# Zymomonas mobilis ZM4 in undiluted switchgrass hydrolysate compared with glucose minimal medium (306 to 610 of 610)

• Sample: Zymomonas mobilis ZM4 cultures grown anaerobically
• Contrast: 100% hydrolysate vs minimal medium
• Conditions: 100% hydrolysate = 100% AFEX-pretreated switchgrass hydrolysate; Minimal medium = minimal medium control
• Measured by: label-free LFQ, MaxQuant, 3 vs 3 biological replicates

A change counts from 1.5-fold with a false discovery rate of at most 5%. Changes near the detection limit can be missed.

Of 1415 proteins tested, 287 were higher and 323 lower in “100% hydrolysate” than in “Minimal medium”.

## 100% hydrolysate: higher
• ZMO0039 — 2-fold, 3/3 agree, q=0.0002
• Uncharacterized protein (ZMO1728) — 2-fold, 3/3 agree, q=5e-05
• Peptidyl-prolyl cis-trans isomerase (ZMO0773) — 2-fold, 3/3 agree, q=3e-06
• Cysteine synthase (ZMO0748) — 2-fold, 3/3 agree, q=3e-06
• ATP synthase subunit beta (atpD) — 2-fold, 3/3 agree, q=6e-07
• Phosphoglycerate kinase (pgk) — 2-fold, 3/3 agree, q=7e-07
• GCN5-related N-acetyltransferase (ZMO0150) — 2-fold, 3/3 agree, q=0.05
• GumN family protein (ZMO1447) — 2-fold, 3/3 agree, q=0.0005
• ZMO0347 — 2-fold, 3/3 agree, q=3e-06
• Bacterioferritin (ZMO1410) — 2-fold, 3/3 agree, q=4e-05
• Phosphate-specific transport system accessory protein PhoU homolog (phoU) — 2-fold, 3/3 agree, q=5e-05
• Elongation factor Ts (tsf) — 1.9-fold, 3/3 agree, q=4e-06
• Peptidase U62 modulator of DNA gyrase (ZMO1135) — 1.9-fold, 3/3 agree, q=9e-07
• PhnA protein (ZMO1845) — 1.9-fold, 3/3 agree, q=5e-05
• Sugar-phosphate isomerase, RpiB/LacA/LacB family (ZMO1200) — 1.9-fold, 3/3 agree, q=7e-06
• Arginase/agmatinase/formiminoglutamase (ZMO0432) — 1.9-fold, 3/3 agree, q=5e-05
• Acetolactate synthase small subunit (ZMO1140) — 1.9-fold, 3/3 agree, q=0.0007
• ZMOp415 — 1.9-fold, 3/3 agree, q=0.006
• Thymidylate kinase (ZMO1317) — 1.9-fold, 3/3 agree, q=0.0002
• ZMOp109 — 1.9-fold, 3/3 agree, q=0.01
• Methionyl-tRNA formyltransferase (fmt) — 1.9-fold, 3/3 agree, q=1e-05
• Sigma54 specific transcriptional acivator, PspF, Fis family (ZMO1061) — 1.9-fold, 3/3 agree, q=0.01
• Thymidine kinase (tdk) — 1.9-fold, 3/3 agree, q=0.003
• Glucose facilitated diffusion protein (glf) — 1.9-fold, 3/3 agree, q=0.0003
• Phosphoribosyl-ATP pyrophosphatase (hisE) — 1.9-fold, 3/3 agree, q=0.005
• Nucleoid-associated protein ZMO0862 (ZMO0862) — 1.9-fold, 3/3 agree, q=5e-05
• Holliday junction branch migration complex subunit RuvA (ruvA) — 1.9-fold, 3/3 agree, q=0.003
• ATP synthase subunit alpha (atpA) — 1.9-fold, 3/3 agree, q=8e-07
• ZMO1519 — 1.9-fold, 3/3 agree, q=2e-06
• Phosphogluconate dehydratase (edd) — 1.9-fold, 3/3 agree, q=1e-06
• 2,3,4,5-tetrahydropyridine-2,6-dicarboxylate N-succinyltransferase (dapD) — 1.9-fold, 3/3 agree, q=4e-06
• ZMO0676 — 1.9-fold, 3/3 agree, q=8e-07
• Uncharacterized protein (ZMO0092) — 1.9-fold, 3/3 agree, q=9e-05
• ZMOp223 — 1.9-fold, 3/3 agree, q=5e-06
• ZMOp332 — 1.9-fold, 3/3 agree, q=0.0003
• Imidazole glycerol phosphate synthase subunit HisF (hisF) — 1.9-fold, 3/3 agree, q=1e-05
• Ankyrin (ZMO0035) — 1.9-fold, 3/3 agree, q=0.006
• Uncharacterized protein (ZMO0268) — 1.8-fold, 3/3 agree, q=0.0003
• Pyridoxine/pyridoxamine 5'-phosphate oxidase (pdxH) — 1.8-fold, 3/3 agree, q=9e-06
• Peptidase S16 lon domain protein (ZMO1704) — 1.8-fold, 3/3 agree, q=0.0004
• Lipolytic protein G-D-S-L family (ZMO0444) — 1.8-fold, 3/3 agree, q=1e-06
• Enolase (eno) — 1.8-fold, 3/3 agree, q=3e-06
• chorismate mutase (ZMO0563) — 1.8-fold, 3/3 agree, q=9e-05
• ZMO0878 — 1.8-fold, 3/3 agree, q=5e-06
• beta-N-acetylhexosaminidase (ZMO1171) — 1.8-fold, 3/3 agree, q=3e-05
• Uncharacterized protein (ZMO1808) — 1.8-fold, 3/3 agree, q=0.002
• 1-(5-phosphoribosyl)-5-[(5-phosphoribosylamino)methylideneamino] imidazole-4-carboxamide isomerase (hisA) — 1.8-fold, 3/3 agree, q=1e-05
• Sulfate adenylyltransferase subunit 2 (cysD) — 1.8-fold, 3/3 agree, q=3e-05
• Uncharacterized protein ZMO1242 (ZMO1242) — 1.8-fold, 3/3 agree, q=9e-05
• Cytochrome c class I (ZMO0961) — 1.8-fold, 3/3 agree, q=3e-05
• Aspartate racemase (ZMO0371) — 1.8-fold, 3/3 agree, q=0.01
• N-formylglutamate amidohydrolase (ZMO1181) — 1.8-fold, 3/3 agree, q=0.005
• Sel1 domain protein repeat-containing protein (ZMO0137) — 1.8-fold, 3/3 agree, q=1e-05
• Glutaredoxin (ZMO0753) — 1.8-fold, 3/3 agree, q=0.0005
• Cysteine desulfurase (ZMO0859) — 1.8-fold, 3/3 agree, q=0.0002
• ZMO0998 — 1.8-fold, 3/3 agree, q=0.02
• Uncharacterized protein (ZMO2014) — 1.8-fold, 3/3 agree, q=0.0003
• ZMOp124 — 1.8-fold, 3/3 agree, q=2e-05
• Endoribonuclease YbeY (ybeY) — 1.8-fold, 3/3 agree, q=0.001
• Branched-chain-amino-acid aminotransferase (ZMO0913) — 1.8-fold, 3/3 agree, q=1e-06
• dihydroneopterin aldolase (ZMO1059) — 1.8-fold, 3/3 agree, q=0.0004
• Leucyl/phenylalanyl-tRNA--protein transferase (aat) — 1.8-fold, 3/3 agree, q=0.01
• 5'-nucleotidase SurE (surE) — 1.8-fold, 3/3 agree, q=2e-05
• ZMO1507 — 1.7-fold, 3/3 agree, q=0.01
• Heat shock protein HslVU, ATPase subunit HslU (ZMO0247) — 1.7-fold, 3/3 agree, q=1e-06
• L-aspartate oxidase (ZMO0144) — 1.7-fold, 3/3 agree, q=1e-06
• 3-isopropylmalate dehydratase large subunit (leuC) — 1.7-fold, 3/3 agree, q=2e-06
• Probable transcriptional regulatory protein ZMO0153 (ZMO0153) — 1.7-fold, 3/3 agree, q=2e-05
• Uncharacterized acyl-CoA thioester hydrolase ZMO0511 (ZMO0511) — 1.7-fold, 3/3 agree, q=5e-05
• Adenylate kinase (adk) — 1.7-fold, 3/3 agree, q=9e-06
• GCN5-related N-acetyltransferase (ZMO0508) — 1.7-fold, 3/3 agree, q=1e-05
• ZMOp231 — 1.7-fold, 3/3 agree, q=0.008
• ABC-type transport auxiliary lipoprotein component domain-containing protein (ZMO1015) — 1.7-fold, 3/3 agree, q=0.0002
• Nitrilase/cyanide hydratase and apolipoprotein N-acyltransferase (ZMO1207) — 1.7-fold, 3/3 agree, q=3e-05
• ATP-dependent Clp protease adapter protein ClpS (clpS) — 1.7-fold, 3/3 agree, q=4e-05
• ATP12 ATPase (ZMO0441) — 1.7-fold, 3/3 agree, q=6e-05
• Glucose-6-phosphate 1-dehydrogenase (zwf) — 1.7-fold, 3/3 agree, q=2e-06
• Transcriptional regulator, LysR family (ZMO1733) — 1.7-fold, 3/3 agree, q=3e-06
• Mg2 transporter protein CorA family protein (ZMO1766) — 1.7-fold, 3/3 agree, q=0.0001
• Aspartyl protease (ZMO0264) — 1.7-fold, 3/3 agree, q=3e-05
• Aspartate carbamoyltransferase catalytic subunit (pyrB) — 1.7-fold, 3/3 agree, q=0.0002
• Bifunctional protein FolD (folD) — 1.7-fold, 3/3 agree, q=7e-05
• Heat shock protein DnaJ domain protein (ZMO1545) — 1.7-fold, 3/3 agree, q=0.04
• 6,7-dimethyl-8-ribityllumazine synthase (ribH) — 1.7-fold, 3/3 agree, q=0.0002
• Sodium:dicarboxylate symporter (ZMO0578) — 1.7-fold, 3/3 agree, q=0.002
• Translation initiation factor IF-1 (infA) — 1.7-fold, 3/3 agree, q=0.002
• ZMO0311 — 1.7-fold, 3/3 agree, q=0.002
• ZMOp328 — 1.7-fold, 3/3 agree, q=0.008
• ZMO0903 — 1.7-fold, 3/3 agree, q=5e-06
• Response regulator receiver protein (ZMO1405) — 1.7-fold, 3/3 agree, q=0.0001
• Histidinol-phosphate aminotransferase (hisC) — 1.7-fold, 3/3 agree, q=3e-06
• NAD(P)H quinone oxidoreductase, PIG3 family (ZMO1772) — 1.7-fold, 3/3 agree, q=0.0001
• Peptidase M22 glycoprotease (ZMO1414) — 1.7-fold, 3/3 agree, q=0.003
• 2,3-bisphosphoglycerate-dependent phosphoglycerate mutase (gpmA) — 1.7-fold, 3/3 agree, q=3e-05
• Transcriptional regulator, GntR family with aminotransferase domain (ZMO1854) — 1.6-fold, 3/3 agree, q=0.01
• Ribonucleoside-diphosphate reductase (ZMO1039) — 1.6-fold, 3/3 agree, q=3e-06
• Ribonucleoside-diphosphate reductase subunit beta (ZMO0443) — 1.6-fold, 3/3 agree, q=6e-05
• Hydroxysqualene synthase (hpnC) — 1.6-fold, 3/3 agree, q=4e-05
• Glutamate uptake regulatory protein (grp) — 1.6-fold, 3/3 agree, q=0.005
• ZMO1070 — 1.6-fold, 3/3 agree, q=5e-05
• Ribosomal RNA large subunit methyltransferase E (rlmE) — 1.6-fold, 3/3 agree, q=0.0005
• HPr kinase (ZMO1324) — 1.6-fold, 3/3 agree, q=0.03
• Phosphoribosylformylglycinamidine synthase subunit PurL (purL) — 1.6-fold, 3/3 agree, q=3e-06
• Small ribosomal subunit protein uS15 (rpsO) — 1.6-fold, 3/3 agree, q=0.008
• HAD-superfamily hydrolase, subfamily IA, variant 3 (ZMO0442) — 1.6-fold, 3/3 agree, q=6e-05
• Stringent starvation protein B (ZMO1504) — 1.6-fold, 3/3 agree, q=0.0006
• Acyl-CoA dehydrogenase domain protein (ZMO0485) — 1.6-fold, 3/3 agree, q=3e-06
• malate dehydrogenase (oxaloacetate-decarboxylating) (ZMO1955) — 1.6-fold, 3/3 agree, q=1e-05
• Malonyl CoA-acyl carrier protein transacylase (ZMO1223) — 1.6-fold, 3/3 agree, q=3e-05
• Resolvase domain protein (ZMO1455) — 1.6-fold, 3/3 agree, q=0.006
• Methylenetetrahydrofolate reductase (ZMO1747) — 1.6-fold, 3/3 agree, q=9e-05
• Exodeoxyribonuclease 7 small subunit (xseB) — 1.6-fold, 3/3 agree, q=0.0006
• Argininosuccinate lyase (argH) — 1.6-fold, 3/3 agree, q=9e-06
• 7-cyano-7-deazaguanine synthase (queC) — 1.6-fold, 3/3 agree, q=4e-05
• MotA/TolQ/ExbB proton channel (ZMO0616) — 1.6-fold, 3/3 agree, q=0.03
• PTS system fructose subfamily IIA component (ZMO1326) — 1.6-fold, 3/3 agree, q=0.04
• CDP-glycerol:poly(Glycerophosphate) glycerophosphotransferase (ZMO0352) — 1.6-fold, 3/3 agree, q=0.0001
• UPF0303 protein ZMO1353 (ZMO1353) — 1.6-fold, 3/3 agree, q=0.0001
• Aspartyl/glutamyl-tRNA(Asn/Gln) amidotransferase subunit B (gatB) — 1.6-fold, 3/3 agree, q=6e-06
• GTP-binding protein EngB (engB) — 1.6-fold, 3/3 agree, q=0.02
• Histidine triad (HIT) protein (ZMO1498) — 1.5-fold, 3/3 agree, q=0.0007
• Transketolase (ZMO0176) — 1.5-fold, 3/3 agree, q=6e-06
• ZMOp340 — 1.5-fold, 3/3 agree, q=0.03
• FeS assembly ATPase SufC (ZMO0425) — 1.5-fold, 3/3 agree, q=3e-05
• Antibiotic biosynthesis monooxygenase (ZMO0739) — 1.5-fold, 3/3 agree, q=7e-05
• Aconitate hydratase A (ZMO0543) — 1.5-fold, 3/3 agree, q=5e-06
• Lipoprotein (ZMO0488) — 1.5-fold, 3/3 agree, q=0.004
• CinA domain protein (ZMO1130) — 1.5-fold, 3/3 agree, q=4e-05
• Inositol monophosphatase (ZMO1518) — 1.5-fold, 3/3 agree, q=1e-05
• Ribosomal RNA small subunit methyltransferase E (ZMO1554) — 1.5-fold, 3/3 agree, q=0.05
• Chemotaxis protein CheA (ZMO0083) — 1.5-fold, 3/3 agree, q=5e-05
• ZMO0004 — 1.5-fold, 3/3 agree, q=6e-05
• Regulatory protein VirG (ZMO1177) — 1.5-fold, 3/3 agree, q=0.0005
• GCN5-related N-acetyltransferase (ZMO1057) — 1.5-fold, 3/3 agree, q=0.005
• Anaerobic ribonucleoside-triphosphate reductase (ZMO1025) — 1.5-fold, 3/3 agree, q=1e-05
• ZMO1552 — 1.5-fold, 3/3 agree, q=0.0002
• ZMO1761 — 1.5-fold, 3/3 agree, q=0.007
• Dihydroorotase, multifunctional complex type (ZMO1689) — 1.5-fold, 3/3 agree, q=1e-05

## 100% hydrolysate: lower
• TonB-dependent receptor (ZMO1568) — 2.1-fold, 3/3 agree, q=0.0006
• Two component transcriptional regulator, winged helix family (ZMO0257) — 2.1-fold, 3/3 agree, q=4e-06
• ZMO2041 — 2.1-fold, 3/3 agree, q=2e-05
• Capsular polysaccharide biosynthesis protein (ZMO1299) — 2.1-fold, 3/3 agree, q=7e-07
• ornithine decarboxylase (ZMO1020) — 2.1-fold, 3/3 agree, q=0.0004
• UDP-glucose 6-dehydrogenase (ZMO0819) — 2.1-fold, 3/3 agree, q=7e-07
• Cation diffusion facilitator family transporter (ZMO0866) — 2.1-fold, 3/3 agree, q=0.0005
• ZMOp311 — 2.1-fold, 2/2 agree, q=0.03
• ABC transporter related protein (ZMO1790) — 2.1-fold, 3/3 agree, q=3e-06
• Ribonuclease HII (rnhB) — 2.1-fold, 3/3 agree, q=0.003
• OmpA/MotB domain protein (ZMO0602) — 2.1-fold, 3/3 agree, q=6e-05
• DUF2155 domain-containing protein (ZMO2007) — 2.1-fold, 3/3 agree, q=0.0005
• ZMO0624 — 2-fold, 3/3 agree, q=6e-05
• Uncharacterized protein (ZMO0502) — 2-fold, 2/2 agree, q=0.01
• Gluconate 2-dehydrogenase (Acceptor) (ZMO1284) — 2-fold, 3/3 agree, q=0.0002
• Deoxyhypusine synthase-like protein (ZMO1019) — 2-fold, 3/3 agree, q=8e-07
• ZMOp221 — 2-fold, 3/3 agree, q=9e-06
• Uncharacterized protein (ZMO0383) — 2-fold, 3/3 agree, q=0.0005
• Peptidase M16 domain protein (ZMO1423) — 2-fold, 3/3 agree, q=5e-07
• Translocation and assembly module TamB C-terminal domain-containing protein (ZMO1173) — 2-fold, 3/3 agree, q=5e-06
• TonB-dependent receptor (ZMO1463) — 2-fold, 3/3 agree, q=0.0006
• Glucose-methanol-choline oxidoreductase (ZMO1285) — 2-fold, 3/3 agree, q=3e-06
• Transcriptional regulator, LysR family (ZMO0471) — 2-fold, 3/3 agree, q=0.004
• beta-lactamase (ZMO1967) — 2-fold, 3/3 agree, q=0.0002
• Peptidase S9B dipeptidylpeptidase IV domain protein (ZMO1408) — 2-fold, 3/3 agree, q=6e-07
• aminodeoxychorismate synthase (ZMO0113) — 2-fold, 3/3 agree, q=2e-06
• P-type Cu(+) transporter (ZMO0915) — 2-fold, 3/3 agree, q=6e-05
• Fructokinase (frk) — 2-fold, 3/3 agree, q=2e-06
• ZMO1897 — 2-fold, 3/3 agree, q=6e-07
• Purine nucleoside permease (ZMO1451) — 2-fold, 3/3 agree, q=3e-05
• Squalene--hopene cyclase (shc) — 2-fold, 3/3 agree, q=1e-05
• Nitrogen regulatory protein P-II (ZMO0492) — 2-fold, 3/3 agree, q=4e-06
• Efflux transporter, RND family, MFP subunit (ZMO0779) — 2-fold, 3/3 agree, q=3e-06
• Glycosyl transferase group 1 (ZMO0306) — 2-fold, 3/3 agree, q=0.0003
• Outer membrane lipoprotein carrier protein LolA (ZMO1701) — 2-fold, 3/3 agree, q=0.0002
• histidine kinase (ZMO0601) — 2-fold, 3/3 agree, q=0.05
• Preprotein translocase subunit SecD (ZMO1068) — 2-fold, 2/2 agree, q=0.01
• YceI family protein (ZMO1334) — 2-fold, 3/3 agree, q=8e-06
• Elongation factor 4 (lepA) — 2-fold, 3/3 agree, q=2e-06
• Beta-lactamase (ZMO1650) — 2-fold, 3/3 agree, q=0.0003
• Sporulation domain protein (ZMO0803) — 2-fold, 3/3 agree, q=8e-06
• phosphoserine transaminase (ZMO1684) — 2-fold, 3/3 agree, q=6e-07
• Nitrilase/cyanide hydratase and apolipoprotein N-acyltransferase (ZMO1439) — 1.9-fold, 3/3 agree, q=8e-05
• ZMO1622 — 1.9-fold, 3/3 agree, q=5e-05
• BMFP domain-containing protein YqiC (ZMO1305) — 1.9-fold, 3/3 agree, q=0.008
• Cytochrome c biogenesis protein transmembrane region (ZMO1389) — 1.9-fold, 3/3 agree, q=3e-05
• Ferredoxin (ZMO0456) — 1.9-fold, 3/3 agree, q=0.0006
• RND efflux system, outer membrane lipoprotein, NodT family (ZMO0780) — 1.9-fold, 3/3 agree, q=7e-06
• CRISPR-associated helicase Cas3 family (ZMO0681) — 1.9-fold, 3/3 agree, q=2e-05
• ATPase BadF/BadG/BcrA/BcrD type (ZMO1169) — 1.9-fold, 3/3 agree, q=0.0001
• Dicarboxylate transport domain-containing protein (ZMO0664) — 1.9-fold, 3/3 agree, q=2e-05
• Presqualene diphosphate synthase (hpnD) — 1.9-fold, 3/3 agree, q=7e-05
• SapC family protein (ZMO1009) — 1.9-fold, 3/3 agree, q=6e-06
• ABC transporter related protein (ZMO0275) — 1.9-fold, 3/3 agree, q=8e-05
• Lytic transglycosylase catalytic (ZMO1186) — 1.9-fold, 3/3 agree, q=7e-06
• Ferrochelatase (hemH) — 1.9-fold, 3/3 agree, q=0.008
• Pseudouridine synthase (ZMO0576) — 1.9-fold, 3/3 agree, q=4e-05
• SH3-like domain-containing protein (ZMO0746) — 1.9-fold, 3/3 agree, q=9e-05
• DUF3618 domain-containing protein (ZMO1611) — 1.9-fold, 3/3 agree, q=0.008
• Electron transfer flavoprotein-ubiquinone oxidoreductase (ZMO1184) — 1.8-fold, 3/3 agree, q=9e-07
• ZMO0200 — 1.8-fold, 3/3 agree, q=9e-07
• Phage shock protein C, PspC (ZMO1065) — 1.8-fold, 3/3 agree, q=0.003
• Ammonium transporter (ZMO0346) — 1.8-fold, 3/3 agree, q=0.002
• Probable peptidoglycan glycosyltransferase FtsW (ZMO0830) — 1.8-fold, 3/3 agree, q=0.007
• Thioesterase superfamily protein (ZMO0160) — 1.8-fold, 3/3 agree, q=0.02
• Uncharacterized protein (ZMO1007) — 1.8-fold, 3/3 agree, q=0.0003
• Cytochrome bd ubiquinol oxidase subunit I (ZMO1571) — 1.8-fold, 3/3 agree, q=0.002
• TonB-dependent receptor (ZMO1694) — 1.8-fold, 3/3 agree, q=1e-06
• Phosphate transport system permease protein PstA (ZMO1049) — 1.8-fold, 3/3 agree, q=0.004
• Penicillin-binding protein, 1A family (ZMO0499) — 1.8-fold, 3/3 agree, q=2e-06
• Aldose 1-epimerase (ZMO0889) — 1.8-fold, 3/3 agree, q=3e-06
• Uncharacterized protein (ZMO1221) — 1.8-fold, 3/3 agree, q=6e-05
• Peptidyl-prolyl cis-trans isomerase (ZMO1712) — 1.8-fold, 3/3 agree, q=2e-05
• Alpha/beta hydrolase fold protein (ZMO1406) — 1.8-fold, 3/3 agree, q=2e-05
• Uncharacterized protein (ZMO1610) — 1.8-fold, 3/3 agree, q=5e-05
• Endonuclease/exonuclease/phosphatase (ZMO0345) — 1.8-fold, 3/3 agree, q=0.003
• ZMO1277 — 1.8-fold, 3/3 agree, q=0.0003
• Hopanoid biosynthesis associated radical SAM protein HpnH (ZMO0874) — 1.8-fold, 3/3 agree, q=1e-06
• Mg chelatase, subunit ChlI (ZMO1624) — 1.8-fold, 3/3 agree, q=0.03
• Cysteine-rich domain-containing protein (ZMO0022) — 1.8-fold, 3/3 agree, q=0.0001
• Carbohydrate-selective porin OprB (ZMO0847) — 1.8-fold, 3/3 agree, q=1e-06
• Glutathione hydrolase proenzyme (ZMO1388) — 1.8-fold, 3/3 agree, q=5e-06
• ZMO0647 — 1.7-fold, 2/2 agree, q=0.03
• MscS Mechanosensitive ion channel (ZMO1331) — 1.7-fold, 3/3 agree, q=9e-06
• Uncharacterized protein (ZMO1718) — 1.7-fold, 3/3 agree, q=6e-06
• Zinc metalloprotease (ZMO1149) — 1.7-fold, 3/3 agree, q=0.0001
• Uncharacterized protein (ZMO1672) — 1.7-fold, 3/3 agree, q=0.01
• Peptidoglycan glycosyltransferase (ZMO0825) — 1.7-fold, 3/3 agree, q=7e-05
• Lipoprotein releasing system, transmembrane protein, LolC/E family (ZMO0459) — 1.7-fold, 3/3 agree, q=0.006
• Octanoyltransferase (lipB) — 1.7-fold, 3/3 agree, q=0.003
• DNA recombination protein RmuC homolog (rmuC) — 1.7-fold, 3/3 agree, q=0.0005
• Hopanoid biosynthesis associated glycosyl transferase protein HpnI (ZMO0972) — 1.7-fold, 3/3 agree, q=0.0003
• N-(5'-phosphoribosyl)anthranilate isomerase (trpF) — 1.7-fold, 3/3 agree, q=1e-05
• 2-hydroxyacid dehydrogenase homolog (ddh) — 1.7-fold, 3/3 agree, q=1e-05
• 17 kDa surface antigen (ZMO0435) — 1.7-fold, 3/3 agree, q=0.0001
• RND efflux system, outer membrane lipoprotein, NodT family (ZMO1429) — 1.7-fold, 3/3 agree, q=9e-06
• Beta-lactamase (ZMO0103) — 1.7-fold, 3/3 agree, q=2e-05
• uroporphyrinogen-III C-methyltransferase (ZMO1271) — 1.7-fold, 3/3 agree, q=2e-05
• Sporulation domain protein (ZMO0844) — 1.7-fold, 3/3 agree, q=4e-06
• Inner membrane protein YbhL (ZMO1352) — 1.7-fold, 3/3 agree, q=0.0001
• Purine nucleoside phosphorylase (ZMO1723) — 1.7-fold, 3/3 agree, q=2e-05
• Methionine biosynthesis protein MetW (ZMO0224) — 1.7-fold, 3/3 agree, q=0.05
• Serine transporter (ZMO1465) — 1.7-fold, 3/3 agree, q=0.005
• Ribonuclease I-like protein (ZMO1869) — 1.7-fold, 3/3 agree, q=0.0002
• ZMO0827 — 1.7-fold, 3/3 agree, q=4e-05
• Mammalian cell entry related domain protein (ZMO0926) — 1.7-fold, 3/3 agree, q=0.0002
• ZMOp325 — 1.6-fold, 3/3 agree, q=2e-05
• Coproporphyrinogen-III oxidase (ZMO1364) — 1.6-fold, 3/3 agree, q=0.0002
• Apolipoprotein A1/A4/E (ZMO1959) — 1.6-fold, 3/3 agree, q=3e-06
• N-carbamoylputrescine amidase (ZMO1370) — 1.6-fold, 3/3 agree, q=3e-05
• Sulfur globule protein (ZMO1920) — 1.6-fold, 3/3 agree, q=0.004
• ZMO1488 — 1.6-fold, 3/3 agree, q=6e-05
• Peptidase U32 (ZMO1925) — 1.6-fold, 3/3 agree, q=3e-06
• Integration host factor subunit beta (ZMO1801) — 1.6-fold, 3/3 agree, q=0.002
• ATP-dependent helicase HrpB (ZMO0565) — 1.6-fold, 3/3 agree, q=0.0003
• Flagellum-specific ATP synthase (ZMO0637) — 1.6-fold, 3/3 agree, q=0.0004
• KpsF/GutQ family protein (ZMO1530) — 1.6-fold, 3/3 agree, q=0.0002
• Agmatine deiminase (ZMO1369) — 1.6-fold, 3/3 agree, q=4e-06
• Flagellar hook protein FlgE (ZMO0611) — 1.6-fold, 3/3 agree, q=2e-05
• Uncharacterized protein ZMO1243 (ZMO1243) — 1.6-fold, 3/3 agree, q=0.006
• 3-dehydroquinate synthase (aroB) — 1.6-fold, 3/3 agree, q=0.0001
• ZMO1311 — 1.6-fold, 3/3 agree, q=1e-05
• ZMOp430 — 1.6-fold, 3/3 agree, q=0.001
• DUF4136 domain-containing protein (ZMO1641) — 1.6-fold, 3/3 agree, q=2e-05
• Purine nucleoside permease (ZMO0970) — 1.6-fold, 3/3 agree, q=3e-05
• Peptidase M24 (ZMO0491) — 1.6-fold, 3/3 agree, q=4e-06
• 1-deoxy-D-xylulose-5-phosphate synthase 2 (dxs2) — 1.6-fold, 3/3 agree, q=3e-06
• DNA-directed DNA polymerase (ZMO1433) — 1.6-fold, 3/3 agree, q=0.002
• tetrahydrofolate synthase (ZMO0582) — 1.6-fold, 3/3 agree, q=5e-05
• Glycosyl transferase family 2 (ZMO0503) — 1.6-fold, 3/3 agree, q=0.0002
• NHL repeat-containing protein (ZMO0072) — 1.6-fold, 3/3 agree, q=2e-05
• Uncharacterized protein (ZMO0639) — 1.6-fold, 3/3 agree, q=0.0004
• Uncharacterized protein (ZMO1300) — 1.6-fold, 3/3 agree, q=2e-05
• ZMO0836 — 1.6-fold, 3/3 agree, q=3e-05
• tRNA uridine 5-carboxymethylaminomethyl modification enzyme MnmG (mnmG) — 1.6-fold, 3/3 agree, q=8e-06
• Uncharacterized protein (ZMO1960) — 1.6-fold, 3/3 agree, q=0.009
• Flagellar assembly protein FliH (ZMO0636) — 1.6-fold, 3/3 agree, q=2e-05
• Negative regulator of flagellin synthesis (ZMO0621) — 1.6-fold, 3/3 agree, q=0.0006
• Ribosomal RNA small subunit methyltransferase H (rsmH) — 1.6-fold, 3/3 agree, q=0.0001
• ZMO1758 — 1.6-fold, 3/3 agree, q=2e-05
• Flagellar protein FlgJ N-terminal domain-containing protein (ZMO0606) — 1.6-fold, 3/3 agree, q=0.02
• ZMO1896 — 1.6-fold, 3/3 agree, q=0.004
• Antioxidant, AhpC/TSA family protein (ZMO1655) — 1.6-fold, 3/3 agree, q=0.004
• Uncharacterized protein (ZMO0597) — 1.6-fold, 3/3 agree, q=0.007
• Sulfatase (ZMO1923) — 1.6-fold, 3/3 agree, q=0.02
• UDP-N-acetylmuramoyl-L-alanyl-D-glutamate--2,6-diaminopimelate ligase (murE) — 1.6-fold, 3/3 agree, q=1e-05
• Catalase (ZMO0918) — 1.6-fold, 3/3 agree, q=2e-05
• TIGR02300 family protein (ZMO1794) — 1.6-fold, 3/3 agree, q=0.004
• CDP-diacylglycerol--serine O-phosphatidyltransferase (ZMO1159) — 1.5-fold, 3/3 agree, q=0.02
• Probable nicotinate-nucleotide pyrophosphorylase [carboxylating] (ZMO1870) — 1.5-fold, 3/3 agree, q=7e-05
• Efflux transporter, RND family, MFP subunit (ZMO1430) — 1.5-fold, 3/3 agree, q=2e-05
• Cupin domain-containing protein (ZMO0674) — 1.5-fold, 3/3 agree, q=0.0006
• Hopanoid-associated sugar epimerase (ZMO0867) — 1.5-fold, 3/3 agree, q=0.0005
• fructose-bisphosphate aldolase (ZMO0179) — 1.5-fold, 3/3 agree, q=1e-05
• PhoH-like protein (ZMO0075) — 1.5-fold, 3/3 agree, q=7e-06
• Cytochrome c-type biogenesis protein CcmE (ccmE) — 1.5-fold, 3/3 agree, q=0.001
• Glycosyl transferase group 1 (ZMO1232) — 1.5-fold, 3/3 agree, q=0.007
• 5-aminolevulinate synthase (ZMO1198) — 1.5-fold, 3/3 agree, q=2e-05
• PepSY-associated TM helix domain protein (ZMO0301) — 1.5-fold, 3/3 agree, q=0.01
• Anhydro-N-acetylmuramic acid kinase (anmK) — 1.5-fold, 3/3 agree, q=0.0002
• ZMOp218 — 1.5-fold, 3/3 agree, q=0.01
• Sodium/hydrogen exchanger (ZMO0846) — 1.5-fold, 3/3 agree, q=0.0005
• Proline--tRNA ligase (proS) — 1.5-fold, 3/3 agree, q=7e-06
• Glycosyl transferase group 1 (ZMO1957) — 1.5-fold, 3/3 agree, q=0.0002
• Aldo/keto reductase (ZMO0062) — 1.5-fold, 3/3 agree, q=5e-05
• Carboxyl-terminal protease (ZMO1667) — 1.5-fold, 3/3 agree, q=1e-05
• Ppx/GppA phosphatase (ZMO0713) — 1.5-fold, 3/3 agree, q=0.0002